Hydrogenase-1 small chain (hyaA), Escherichia coli

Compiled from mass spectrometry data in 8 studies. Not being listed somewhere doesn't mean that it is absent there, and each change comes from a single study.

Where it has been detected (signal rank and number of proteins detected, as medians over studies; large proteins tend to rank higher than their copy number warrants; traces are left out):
- cultured cells (Escherichia coli with Escherichia phage hildybeyeler); rank 630 of 2400 (1 study)
- cultured cells (Escherichia coli with Eggerthella lenta); rank 570 of 1300 (1 study)
- biofilm; rank 940 of 2400 (1 study)

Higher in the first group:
- early stationary phase vs exponential phase — Escherichia coli K-12 DH5α cells grown in M9LB medium — 8.5-fold (n=3)
- early stationary phase vs exponential phase — OOPS interphase (protein-RNA adducts) from UV-cross-linked Escherichia coli K-12 DH5α cells grown in M9LB medium — 7.6-fold (n=3)

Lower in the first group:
- fur deletion vs wild type, anaerobic growth — Escherichia coli K-12 MG1655 cells grown in MOPS glucose minimal medium — 30-fold (n=3)
- fur ryhB double deletion vs wild type, anaerobic growth — Escherichia coli K-12 MG1655 cells grown in MOPS glucose minimal medium — 3-fold (n=3)
- aerobic vs anaerobic growth, wild type — Escherichia coli K-12 MG1655 cells grown in MOPS glucose minimal medium — 140-fold (n=3)
- 90 min outgrowth vs stationary phase (0 min) — Escherichia coli K-12 cells growing in LB — 18-fold (n=2)
- tolC ybjP double deletion vs wild type, stationary phase — Escherichia coli BW25113 cells grown in Mueller Hinton broth, stationary phase — 1.9-fold (n=3)

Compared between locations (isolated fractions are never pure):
- Tris/Triton X-100-soluble fraction vs Tris-soluble fraction — Escherichia coli K-12 MG1655 cells grown in LB to early stationary phase — 8.5-fold higher (n=3)